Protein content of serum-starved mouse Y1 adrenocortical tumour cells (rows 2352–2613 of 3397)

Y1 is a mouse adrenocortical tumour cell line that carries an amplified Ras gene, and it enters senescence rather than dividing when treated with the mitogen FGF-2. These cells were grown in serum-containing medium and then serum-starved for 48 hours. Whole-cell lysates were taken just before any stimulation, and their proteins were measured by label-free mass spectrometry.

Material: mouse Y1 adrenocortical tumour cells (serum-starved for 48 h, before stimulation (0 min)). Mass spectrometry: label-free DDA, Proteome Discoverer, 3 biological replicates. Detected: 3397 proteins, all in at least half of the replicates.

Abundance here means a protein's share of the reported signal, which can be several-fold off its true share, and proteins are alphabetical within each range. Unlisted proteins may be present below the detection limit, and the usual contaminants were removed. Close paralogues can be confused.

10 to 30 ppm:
• Abcb10, ATP-binding cassette sub-family B member 10, mitochondrial
• Abcb6, ATP-binding cassette sub-family B member 6
• Acox3, Peroxisomal acyl-coenzyme A oxidase 3
• Acsl1, Long-chain-fatty-acid--CoA ligase 1
• Adck1, AarF domain-containing protein kinase 1
• Adnp, Activity-dependent neuroprotector homeobox protein
• Adprh, ADP-ribosylhydrolase ARH1
• Adrm1, Proteasomal ubiquitin receptor ADRM1
• Amfr, E3 ubiquitin-protein ligase AMFR
• Ap1s1, AP-1 complex subunit sigma-1A
• Ap3d1, AP-3 complex subunit delta-1
• Arhgdib, Rho GDP-dissociation inhibitor 2
• Arvcf, Splicing regulator ARVCF
• Atp2c1, Calcium-transporting ATPase type 2C member 1
• Baiap2, BAR/IMD domain-containing adapter protein 2
• Bclaf3, BCLAF1 and THRAP3 family member 3
• Bola1, BolA-like protein 1
• Bud31, Protein BUD31 homolog
• Bzw2, eIF5-mimic protein 1
• C030006K11Rik, UPF0598 protein C8orf82 homolog
• Cand2, Cullin-associated NEDD8-dissociated protein 2
• Cbx8, Chromobox protein homolog 8
• Ccdc124, Coiled-coil domain-containing protein 124
• Cd14, Monocyte differentiation antigen CD14
• Cdc40, Pre-mRNA-processing factor 17
• Cdc73, Parafibromin
• Cdipt, CDP-diacylglycerol--inositol 3-phosphatidyltransferase
• Cdk9, Cyclin-dependent kinase 9
• Cdkn2c, Cyclin-dependent kinase 4 inhibitor C
• Chchd1, Small ribosomal subunit protein mS37
• Ciapin1, Anamorsin
• Cisd2, CDGSH iron-sulfur domain-containing protein 2
• Clcn7, H(+)/Cl(-) exchange transporter 7
• Cnbp, CCHC-type zinc finger nucleic acid binding protein
• Cnot1, CCR4-NOT transcription complex subunit 1
• Cox20, Cytochrome c oxidase assembly protein COX20, mitochondrial
• Creg1, Protein CREG1
• Crkl, Crk-like protein
• Csnk1a1, Casein kinase I isoform alpha
• Ctcf, Transcriptional repressor CTCF
• Cybc1, Cytochrome b-245 chaperone 1
• Ddx41, Probable ATP-dependent RNA helicase DDX41
• Decr2, Peroxisomal 2,4-dienoyl-CoA reductase [(3E)-enoyl-CoA-producing]
• Dennd5b, DENN domain-containing protein 5B
• Dhx29, ATP-dependent RNA helicase DHX29
• Dnah12, Dynein axonemal heavy chain 12
• Dnajb4, DnaJ homolog subfamily B member 4
• Dpm3, Dolichol-phosphate mannosyltransferase subunit 3
• Dync1i2, Cytoplasmic dynein 1 intermediate chain 2
• Efnb1, Ephrin-B1
• Eif2ak2, Interferon-induced, double-stranded RNA-activated protein kinase
• Eif3j2, Eukaryotic translation initiation factor 3 subunit J-B
• Eral1, GTPase Era, mitochondrial
• Esf1, ESF1 homolog
• Ezr, Ezrin
• Fcgrt, IgG receptor FcRn large subunit p51
• Fkbp7, Peptidyl-prolyl cis-trans isomerase FKBP7
• Galc, Galactocerebrosidase
• Gamt, Guanidinoacetate N-methyltransferase
• Glmp, Glycosylated lysosomal membrane protein
• Gmds, GDP-mannose 4,6 dehydratase
• Gosr2, Golgi SNAP receptor complex member 2
• Gpam, Glycerol-3-phosphate acyltransferase 1, mitochondrial
• Gstz1, Maleylacetoacetate isomerase
• Gtf3c1, General transcription factor 3C polypeptide 1
• Gtpbp1, GTP-binding protein 1
• Gxylt2, Glucoside xylosyltransferase 2
• Hdgfl2, Hepatoma-derived growth factor-related protein 2
• Hdhd2, Haloacid dehalogenase-like hydrolase domain-containing protein 2
• Hexim1, Protein HEXIM1
• Hm13, Signal peptide peptidase
• Hmox1, Heme oxygenase 1
• Iba57, Iron-sulfur cluster assembly factor IBA57, mitochondrial
• Isg15, Ubiquitin-like protein ISG15
• Kiaa2013, Uncharacterized protein KIAA2013
• Lclat1, Lysocardiolipin acyltransferase 1
• Letmd1, LETM1 domain-containing protein 1
• Lgals9, Galectin-9
• Lmf1, Lipase maturation factor 1
• Lonp2, Lon protease homolog 2, peroxisomal
• Lsm1, U6 snRNA-associated Sm-like protein LSm1
• Lsm7, U6 snRNA-associated Sm-like protein LSm7
• Mafk, Transcription factor MafK
• Mak16, Protein MAK16 homolog
• Manba, Beta-mannosidase
• Map1a, Microtubule-associated protein 1A
• Mbd2, Methyl-CpG-binding domain protein 2
• Mcts1, Malignant T-cell-amplified sequence 1
• Mff, Mitochondrial fission factor
• Mgat4b, Alpha-1,3-mannosyl-glycoprotein 4-beta-N-acetylglucosaminyltransferase B
• Mipep, Mitochondrial intermediate peptidase
• Mlycd, Malonyl-CoA decarboxylase, mitochondrial
• Mmgt1, ER membrane protein complex subunit 5
• Mrpl14, Large ribosomal subunit protein uL14m
• Mrpl18, Large ribosomal subunit protein uL18m
• Mrps10, Small ribosomal subunit protein uS10m
• Mrps11, Small ribosomal subunit protein uS11m
• Mtres1, Mitochondrial transcription rescue factor 1
• Mvd, Diphosphomevalonate decarboxylase
• Nadk2, NAD kinase 2, mitochondrial
• Nap1l4, Nucleosome assembly protein 1-like 4
• Napg, Gamma-soluble NSF attachment protein
• Nars2, Asparaginyl-tRNA synthetase
• Ndufs4, NADH dehydrogenase [ubiquinone] iron-sulfur protein 4, mitochondrial
• Nectin2, Nectin-2
• Niban2, Protein Niban 2
• Nmes1, Normal mucosa of esophagus-specific gene 1 protein
• Noa1, Nitric oxide-associated protein 1
• Nrdc, Nardilysin
• Nsa2, Ribosome biogenesis protein NSA2 homolog
• Nt5c2, Cytosolic purine 5'-nucleotidase
• Nup188, Nucleoporin NUP188
• Nvl, Nuclear valosin-containing protein-like
• Oxsr1, Serine/threonine-protein kinase OSR1
• P4ha2, Prolyl 4-hydroxylase subunit alpha-2
• Pacsin2, Protein kinase C and casein kinase substrate in neurons protein 2
• Parn, Poly(A)-specific ribonuclease PARN
• Parva, Alpha-parvin
• Pea15, Astrocytic phosphoprotein PEA-15
• Pi4k2a, Phosphatidylinositol 4-kinase type 2-alpha
• Pih1d1, PIH1 domain-containing protein 1
• Pip4k2c, Phosphatidylinositol 5-phosphate 4-kinase type-2 gamma
• Pls3, Plastin-3
• Pno1, RNA-binding protein PNO1
• Pnpla7, Patatin-like phospholipase domain-containing protein 7
• Polr2l, DNA-directed RNA polymerases I, II, and III subunit RPABC5
• Pom121, Nuclear envelope pore membrane protein POM 121
• Pomgnt2, Protein O-linked-mannose beta-1,4-N-acetylglucosaminyltransferase 2
• Ppp1r8, Nuclear inhibitor of protein phosphatase 1
• Ppp4r2, Serine/threonine-protein phosphatase 4 regulatory subunit 2
• Prkag1, 5'-AMP-activated protein kinase subunit gamma-1
• Prpf38a, Pre-mRNA-splicing factor 38A
• Ptpmt1, Phosphatidylglycerophosphatase and protein-tyrosine phosphatase 1
• Ptpn2, Tyrosine-protein phosphatase non-receptor type 2
• Pus1, Pseudouridylate synthase 1 homolog
• Rab11a, Ras-related protein Rab-11A
• Rab4a, Ras-related protein Rab-4A
• Rad50, DNA repair protein RAD50
• Ralb, Ras-related protein Ral-B
• Ranbp3, Ran-binding protein 3
• Rbbp6, E3 ubiquitin-protein ligase RBBP6
• Rbm47, RNA-binding protein 47
• Rer1, Protein RER1
• Retsat, All-trans-retinol 13,14-reductase
• Rheb, GTP-binding protein Rheb
• Rigi, Antiviral innate immune response receptor RIG-I
• Rragb, Ras-related GTP-binding protein B
• Rrm1, Ribonucleoside-diphosphate reductase large subunit
• Sars2, Serine--tRNA ligase, mitochondrial
• Scyl1, N-terminal kinase-like protein
• Sh3glb2, Endophilin-B2
• Sil1, Nucleotide exchange factor SIL1
• Slc12a2, Solute carrier family 12 member 2
• Slc44a1, Choline transporter-like protein 1
• Slc4a7, Sodium bicarbonate cotransporter 3
• Slc7a5, Large neutral amino acids transporter small subunit 1
• Smarcd1, SWI/SNF-related matrix-associated actin-dependent regulator of chromatin subfamily D member 1
• Smpdl3a, Cyclic GMP-AMP phosphodiesterase SMPDL3A
• Snap23, Synaptosomal-associated protein 23
• Snx12, Sorting nexin-12
• Spg21, Maspardin
• Sqle, Squalene monooxygenase
• Src, Proto-oncogene tyrosine-protein kinase Src
• Srek1, Splicing regulatory glutamine/lysine-rich protein 1
• Srpk2, SRSF protein kinase 2
• Ssbp1, Single-stranded DNA-binding protein, mitochondrial
• Stk3, Serine/threonine-protein kinase 3
• Stx12, Syntaxin-12
• Stx16, Syntaxin-16
• Surf6, Surfeit locus protein 6
• Swap70, Switch-associated protein 70
• Synpo, Synaptopodin
• Tfb1m, Dimethyladenosine transferase 1, mitochondrial
• Thyn1, Thymocyte nuclear protein 1
• Tor1a, Torsin-1A
• Tor1aip2, Torsin-1A-interacting protein 2
• Tor4a, Torsin-4A
• Trim25, E3 ubiquitin/ISG15 ligase TRIM25
• Trps1, Zinc finger transcription factor Trps1
• Uba3, NEDD8-activating enzyme E1 catalytic subunit
• Ugdh, UDP-glucose 6-dehydrogenase
• Use1, Vesicle transport protein USE1
• Usf1, Upstream stimulatory factor 1
• Utp11, Probable U3 small nucleolar RNA-associated protein 11
• Vac14, Protein VAC14 homolog
• Vars2, Valine--tRNA ligase, mitochondrial
• Vasp, Vasodilator-stimulated phosphoprotein
• Vbp1, Prefoldin subunit 3
• Vma22, Vacuolar ATPase assembly protein VMA22
• Vps4b, Vacuolar protein sorting-associated protein 4B
• Wfs1, Wolframin
• Yipf3, Protein YIPF3
• Zbtb20, Zinc finger and BTB domain-containing protein 20
• Zc3h11a, Zinc finger CCCH domain-containing protein 11A
• Zpr1, Zinc finger protein ZPR1

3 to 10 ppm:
• Aars2, Alanine--tRNA ligase, mitochondrial
• Adck5, Uncharacterized aarF domain-containing protein kinase 5
• Aldh3b1, Aldehyde dehydrogenase family 3 member B1
• B4galt1, Beta-1,4-galactosyltransferase 1
• Card19, Caspase recruitment domain-containing protein 19
• Cd47, Leukocyte surface antigen CD47
• Cpne2, Copine-2
• Cpsf7, Cleavage and polyadenylation specificity factor subunit 7
• Cryzl1, Quinone oxidoreductase-like protein 1
• Ctbp2, C-terminal-binding protein 2
• Cyp20a1, Cytochrome P450 20A1
• Diaph1, Protein diaphanous homolog 1
• Dmap1, DNA methyltransferase 1-associated protein 1
• Dnajc2, DnaJ homolog subfamily C member 2
• Dnph1, 5-hydroxymethyl-dUMP N-hydrolase
• Dtnb, Dystrobrevin beta
• Ecpas, Proteasome adapter and scaffold protein ECM29
• Eed, Polycomb protein EED
• Eif2b2, Translation initiation factor eIF2B subunit beta
• Exosc7, Exosome complex exonuclease RRP42
• Fam114a2, Protein FAM114A2
• Farp1, FERM, ARHGEF and pleckstrin domain-containing protein 1
• Galm, Galactose mutarotase
• Gcc2, GRIP and coiled-coil domain-containing protein 2
• Gclm, Glutamate--cysteine ligase regulatory subunit
• Gng10, Guanine nucleotide-binding protein G(I)/G(S)/G(O) subunit gamma-10
• Gosr1, Golgi SNAP receptor complex member 1
• Gys1, Glycogen [starch] synthase, muscle
• Hddc2, 5'-deoxynucleotidase HDDC2
• Hsd17b8, (3R)-3-hydroxyacyl-CoA dehydrogenase
• Hspa14, Heat shock 70 kDa protein 14
• Ints4, Integrator complex subunit 4
• Kpna3, Importin subunit alpha-4
• Lancl2, LanC-like protein 2
• Lpcat4, Lysophospholipid acyltransferase LPCAT4
• Mars2, Methionine--tRNA ligase, mitochondrial
• Mgat2, Alpha-1,6-mannosyl-glycoprotein 2-beta-N-acetylglucosaminyltransferase
• Mre11, Double-strand break repair protein MRE11
• Msh6, DNA mismatch repair protein Msh6
• Naa25, N-alpha-acetyltransferase 25, NatB auxiliary subunit
• Ndrg3, Protein NDRG3
• Ndufaf3, NADH dehydrogenase [ubiquinone] 1 alpha subcomplex assembly factor 3
• Nipbl, Nipped-B-like protein
• Nlrx1, NLR family member X1
• Pdk1, [Pyruvate dehydrogenase (acetyl-transferring)] kinase isozyme 1, mitochondrial
• Ppil4, Peptidyl-prolyl cis-trans isomerase-like 4
• Prkra, Interferon-inducible double-stranded RNA-dependent protein kinase activator A
• Prrc1, Protein PRRC1
• Rab11fip5, Rab11 family-interacting protein 5
• Rbbp5, Retinoblastoma-binding protein 5
• Rbmx, RNA-binding motif protein, X chromosome
• Rdh14, Retinol dehydrogenase 14
• Rex1bd, Required for excision 1-B domain-containing protein
• Rragc, Ras-related GTP-binding protein C
• Sdf4, 45 kDa calcium-binding protein
• Senp3, Sentrin-specific protease 3
• Septin8, Septin-8
• Slc30a1, Proton-coupled zinc antiporter SLC30A1
• Slc7a6, Y+L amino acid transporter 2
• Stxbp1, Syntaxin-binding protein 1
• Sypl1, Synaptophysin-like protein 1
• Thoc7, THO complex subunit 7 homolog
• Tmco1, Calcium load-activated calcium channel
• Unc45a, Protein unc-45 homolog A
• Vmp1, Vacuole membrane protein 1
• Yif1b, Protein YIF1B
• Znf207, BUB3-interacting and GLEBS motif-containing protein ZNF207